Title: Homo sapiens CDK8, Cyclin-dependent kinase 8 [P49336]

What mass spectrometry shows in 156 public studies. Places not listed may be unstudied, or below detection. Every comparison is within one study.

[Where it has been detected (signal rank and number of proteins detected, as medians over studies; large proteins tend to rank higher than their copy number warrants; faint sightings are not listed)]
patient-derived tumoroids | rank 1700 of 6600 (1 study)
glioma stem cells | rank 1900 of 7000 (1 study)
D283 Med cells | rank 3100 of 9600 (1 study)
MM6 cells | rank 2500 of 5900 (1 study)
blastocyst | rank 2600 of 5800 (1 study)
RC-K8 cells | rank 3200 of 7800 (1 study)
SW480 cells | rank 3200 of 7900 (5 studies, 2400 to 3500)
Mono-Mac-6 cells | rank 2900 of 6000 (1 study)
iPSC-derived neurons | rank 3400 of 7500 (2 studies, 3100 to 3700)
A375 cells | rank 3400 of 7500 (2 studies, 1700 to 5000)
cancer cell lines | rank 3400 of 7300 (1 study)
HAP1 cells | rank 3900 of 8600 (3 studies, 2700 to 4100)
CD4+ T cells | rank 3900 of 7700 (2 studies, 3400 to 4400)
MCF10A cells | rank 4100 of 8300 (2 studies, 3300 to 5000)
U-87 MG cells | rank 3500 of 5500 (2 studies, 1500 to 5400)
HaCaT cells | rank 4500 of 9000 (2 studies, 3900 to 5100)
N/TERT-1 keratinocytes | rank 3900 of 6900 (1 study)
fibroblasts (Homo sapiens with Human betaherpesvirus 5) | rank 3900 of 6900 (1 study)
MOLM-13 cells | rank 4100 of 7600 (2 studies, 3800 to 4500)
T2 cells | rank 3300 of 4700 (1 study)
urothelial cells (Homo sapiens with BK polyomavirus) | rank 4200 of 7500 (1 study)
induced pluripotent stem cells | rank 4300 of 8000 (4 studies, 3700 to 6700)
NB4 cells | rank 3700 of 6000 (1 study)
Merkel cell carcinoma xenograft tumor (Homo sapiens with Mus musculus) | rank 5000 of 11000 (1 study)
2-cell embryo | rank 3800 of 6100 (1 study)
embryoid bodies | rank 4600 of 9000 (1 study)
MCF-7 cells | rank 4300 of 8000 (7 studies, 3200 to 5200)
A549 cells (Homo sapiens with Influenza A virus) | rank 4500 of 8800 (2 studies, 4300 to 4800)
SEM cells | rank 4400 of 8100 (1 study)
MV4-11 cells | rank 4500 of 8400 (2 studies, 4100 to 4800)
Flp-In T-REx 293 cells | rank 4500 of 8300 (1 study)
HEK293 cells | rank 4300 of 7700 (14 studies, middle half 3800 to 4900)
urothelial cells | rank 4200 of 7500 (1 study)
HEK293T cells | rank 4500 of 8300 (8 studies, middle half 3800 to 5400)
SK-N-BE(2) cells | rank 4100 of 6800 (2 studies, 3900 to 4200)
HL-60 cells | rank 3700 of 5700 (1 study)
K029A cells | rank 4000 of 6300 (1 study)
MOLT-4 cells | rank 3900 of 6100 (1 study)
K562 cells | rank 4200 of 7000 (7 studies, 3600 to 5700)
HMy2.C1R cells | rank 4400 of 7700 (1 study)
BE(2)-C cells | rank 4400 of 7400 (1 study)
LNCaP AI cells | rank 4200 of 6700 (1 study)
HT-29 cells | rank 4900 of 9100 (3 studies, 4700 to 5500)
TIG-3 cells | rank 4200 of 6700 (1 study)
THP-1 cells | rank 4200 of 6600 (2 studies)
KM12 cells | rank 4200 of 6700 (1 study)
HFFF-TERT fibroblasts (Homo sapiens with human cytomegalovirus) | rank 3900 of 5800 (1 study)
SW620 cells | rank 4300 of 6800 (3 studies, 3100 to 4400)
U2OS cells | rank 4900 of 8700 (3 studies, 4600 to 5600)
leukemic stem/progenitor cells | rank 4600 of 7800 (1 study)
Jurkat cells | rank 4500 of 7500 (8 studies, middle half 3400 to 4700)
A549 cells | rank 4700 of 8000 (7 studies, 2800 to 5400)
mobilized peripheral blood CD34+ cells | rank 4800 of 8300 (1 study)
PL-21 cells | rank 4000 of 5700 (1 study)
medulloblastoma | rank 4400 of 7200 (1 study)
PLB-985 cells | rank 4000 of 5900 (1 study)
foreskin fibroblasts | rank 5000 of 9000 (1 study)
RKO cells | rank 4500 of 7300 (2 studies)
prostate cancer cells | rank 5200 of 9600 (1 study)
colorectal cancer organoids | rank 4200 of 6200 (1 study)
HEL92.1.7 cells | rank 4000 of 5800 (1 study)
SW1463 cells | rank 4900 of 8600 (1 study)
MM1 cells | rank 4100 of 5900 (1 study)
HCT116 cells | rank 4800 of 8100 (8 studies, middle half 4300 to 5100)
MIA PaCa-2 cells | rank 5000 of 8600 (1 study)
fibroblasts | rank 4700 of 7600 (1 study)
OPM-2 cells | rank 4900 of 8100 (1 study)
germinal vesicle oocytes | rank 4200 of 6000 (1 study)
GAMG cells | rank 4400 of 6600 (1 study)
KM12SM cells | rank 4500 of 6700 (1 study)
renal proximal tubular epithelial cells (Homo sapiens with BK polyomavirus) | rank 4800 of 7500 (1 study)
LP-1 cells | rank 5000 of 8100 (1 study)
LS180 cells | rank 5800 of 11000 (1 study)
renal proximal tubular epithelial cells | rank 4800 of 7500 (1 study)
DLD-1 cells | rank 5400 of 9300 (2 studies, 4800 to 6100)
THP-1 macrophages | rank 4800 of 7100 (1 study)
LS1034 cells | rank 5100 of 7900 (1 study)
THP-1 macrophages (Homo sapiens with Vaccinia virus) | rank 4800 of 7200 (1 study)
LM2 cells | rank 4900 of 7400 (1 study)
SUM159PT cells | rank 4700 of 6800 (2 studies, 4500 to 5000)
embryonic stem cells | rank 5500 of 9300 (2 studies, 4600 to 6500)
NALM-6 cells | rank 5200 of 8100 (1 study)
lymphoma cell lines | rank 5600 of 9100 (1 study)
hESC-derived organoids | rank 5000 of 7200 (1 study)
MEL202 R625G-DEG cells | rank 5200 of 7900 (1 study)
Flp-In 293 cells | rank 5200 of 7700 (1 study)
iPSC-derived dopaminergic neurons | rank 5500 of 8800 (1 study)
HMC3 cells | rank 5400 of 8200 (1 study)
JJN-3 cells | rank 5400 of 8400 (1 study)
SK-MEL-147 cells | rank 5400 of 8000 (1 study)
PANC-1 cells | rank 5600 of 8600 (1 study)
T-REx-293 cells | rank 5800 of 8900 (1 study)
HepG2 cells | rank 5600 of 8400 (4 studies, 4400 to 5800)
HEK293 Flp-In cells | rank 5700 of 8400 (1 study)
Huh7 cells | rank 5600 of 8200 (3 studies, 4000 to 7300)
MAST109 cells | rank 5800 of 8700 (1 study)
MDA-MB-468 cells | rank 6700 of 11000 (1 study)
iPSC-derived cardiomyocytes | rank 6900 of 11000 (1 study)
SK-MEL-28 cells | rank 7200 of 11000 (1 study)
1321N1 cells | rank 7400 of 11000 (1 study)

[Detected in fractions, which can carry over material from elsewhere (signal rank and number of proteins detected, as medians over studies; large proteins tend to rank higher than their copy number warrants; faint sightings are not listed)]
HEK293F cells, nucleus | rank 1200 of 5100 (1 study)

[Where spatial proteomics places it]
nucleus | U2OS cells, NCI-H1975 cells, NCI-H2009 cells, NCI-H727 cells, Flp-In 293 cells, HEK293 cells, iNeurons

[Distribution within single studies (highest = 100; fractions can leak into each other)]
autonomic ganglia cancer cell lines 100, soft tissue cancer cell lines 81, stomach cancer cell lines 69, large intestine cancer cell lines 67, down to kidney cancer cell lines 37
SUM185PE cells 100, HCC2157 cells 79, BT-549 cells 78, MDA-MB-468 cells 73, down to MDA-MB-231 cells 55
MM6 cells 100, Mono-Mac-6 cells 76, NB4 cells 41, MOLM-13 cells 41, down to U-937 cells 20
TANOUE cells 100, A3 cells 81, HPB-ALL cells 80, PEER cells 79, down to COG-LL-355h cells 26
HEK293T cells 100, HCT116 cells 28, U2OS cells 17, RPE1 cells 10

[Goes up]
adrenocortical tumour vs normal adrenal tissue [adrenal gland tissue from children]: 1.9x (n=32)
EBV infection (2 days) vs uninfected [primary B cells isolated from human peripheral blood and cultured]: 1.6x (n=3)
EBV infection (4 days) vs uninfected [primary B cells isolated from human peripheral blood and cultured]: 2.2x (n=3)
EBV infection (7 days) vs uninfected [primary B cells isolated from human peripheral blood and cultured]: 2.1x (n=3)
EBV infection (14 days) vs uninfected [primary B cells isolated from human peripheral blood and cultured]: 2x (n=3)
EBV infection (28 days) vs uninfected [primary B cells isolated from human peripheral blood and cultured]: 1.9x (n=3)
Sendai virus (4 h) vs uninfected [human fibroblast cells]: 1.5x (n=2)
lesional psoriasis skin vs healthy control skin [laser-microdissected inner epidermis (excluding stratum corneum) of human skin biopsies]: 1.8x (n=8)
day 3 of neuronal differentiation vs undifferentiated iPSCs [human KOLF2.1J iPSCs differentiated into neurons in culture]: 1.6x (n=5)
day 7 of differentiation vs day 0 iPSCs [human Ff-I01 iPSCs differentiated into hepatocyte-like cells in 2D culture]: 2x (n=3)
day 9 of differentiation vs day 0 iPSCs [human Ff-I01 iPSCs differentiated into hepatocyte-like cells in 2D culture]: 1.7x (n=3)
day 11 of differentiation vs day 0 iPSCs [human Ff-I01 iPSCs differentiated into hepatocyte-like cells in 2D culture]: 1.6x (n=3)
large cell neuroendocrine carcinoma vs adenocarcinoma [early-stage non-small cell lung cancer tumours]: 1.5x (n=10)
PRLX-93936 (500 nM, 10 h) vs DMSO [human PANC-1 pancreatic cancer cells]: 1.6x (n=3)
500 nM decitabine vs untreated [human SKOV3-IP1 ovarian cancer cells]: quantified only in decitabine (n=3)
8 days vs 0 min of differentiation [human pluripotent stem cells differentiating into cerebral organoids]: 1.6x (n=4)

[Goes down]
CR-1-31-B (10 nM, 36 h) vs DMSO [human A375 melanoma cells]: 1.6x (n=4)
orthochromatic stage vs polychromatophilic stage [FACS-sorted erythroid cells from in vitro differentiation of human CD34+ hematopoietic stem and progenitor cells]: 1.7x (n=4)
chronic heat stress 39 °C for 1 day vs 37 °C, Hsp90α knockout [human HEK293T cells]: 1.9x (n=3)
NDUFA8 knockout vs wild type [human HEK293T cells]: 1.6x (n=3)
TIMMDC1 knockout vs wild type [human HEK293T cells]: 1.6x (n=3)
DMAG-17 (3 days) vs untreated [proliferative early-passage human IMR90 lung fibroblasts]: 2.7x (n=3)
day 7 of neuronal induction vs undifferentiated iPSCs [human iPSC-derived cells carrying doxycycline-inducible NGN2, cultured feeder-free]: 1.8x (n=3)
day 14 of neuronal induction vs undifferentiated iPSCs [human iPSC-derived cells carrying doxycycline-inducible NGN2, cultured feeder-free]: 1.7x (n=3)
day 10 of neuronal differentiation vs undifferentiated iPSCs [human KOLF2.1J iPSCs differentiated into neurons in culture]: 1.6x (n=5)
day 14 of neuronal differentiation vs undifferentiated iPSCs [human KOLF2.1J iPSCs differentiated into neurons in culture]: 2x (n=5)
day 21 of neuronal differentiation vs undifferentiated iPSCs [human KOLF2.1J iPSCs differentiated into neurons in culture]: 2x (n=5)
day 28 of neuronal differentiation vs undifferentiated iPSCs [human KOLF2.1J iPSCs differentiated into neurons in culture]: 2.1x (n=5)
compound T (48 h) vs DMSO [human LNCaP cells]: 1.5x (n=3)
TGF-β1 (10 days) vs untreated [human MCF10A cells]: 1.3x (n=2)
long-term estrogen deprivation vs parental regular medium [human MCF7 breast cancer cells]: 1.7x (n=3)
palbociclib (7 days) vs DMSO, in serum-containing medium [human MDA-MB-231 breast cancer cells]: 1.4x (n=2)
palbociclib (7 days) vs DMSO, serum-free medium for the last 24 h [human MDA-MB-231 breast cancer cells]: 1.4x (n=3)
day 3 vs day 0 of neuronal induction, 2D culture [human ReNcell neural stem cells differentiated into neurons]: 1.5x (n=2)
day 8 vs day 0 of neuronal induction, 2D culture [human ReNcell neural stem cells differentiated into neurons]: 2.1x (n=2)
day 18 vs day 0 of neuronal induction, 2D culture [human ReNcell neural stem cells differentiated into neurons]: 2.2x (n=2)
day 3 vs day 0 of neuronal induction, 3D culture [human ReNcell neural stem cells differentiated into neurons]: 1.3x (n=2); this study has 2 more such comparisons
SW620 vs SW480 cells [human SW620 colorectal adenocarcinoma cells vs human SW480 colorectal adenocarcinoma cells]: 1.4x (n=3)

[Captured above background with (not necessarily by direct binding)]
XIST RNA FISH+ labeling vs control [streptavidin pull-downs of biotinylated proteins from fixed human cultured cells]: 4.3x (n=3)
PLK1-3HA pull-down vs control pull-down [anti-HA pull-downs from human cultured cells arrested in mitosis with nocodazole and treated with BI-2536]: 7.7x (n=6)
GlcNAz labeling vs no GlcNAz [GlcNAz click-chemistry pull-downs from human HEK293T cells]: 6.4x (n=3)
TRMT112-BirA* pull-down vs eGFP-BirA* [BioID streptavidin pull-downs from human HEK293T cells]: 2.6x (n=5)
Flag-YTHDC1 pull-down vs empty vector pull-down [anti-FLAG pull-downs from human HEK293T cells]: quantified only in YTHDC1 WT (n=3)
C/EBPα p42-BirA vs BirA alone [neutravidin pull-downs of biotinylated proteins from human NB4 cells expressing BirA ligase]: 6.6x (n=8)

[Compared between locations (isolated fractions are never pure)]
nuclear fraction vs cytoplasmic fraction [Homo sapiens HEK293F cells]: quantified only in nucleus input (n=4)
hiPS cells vs HEK293 cells, both carrying inducible KRAB-dCas9 [Homo sapiens]: 4.6x lower (n=3)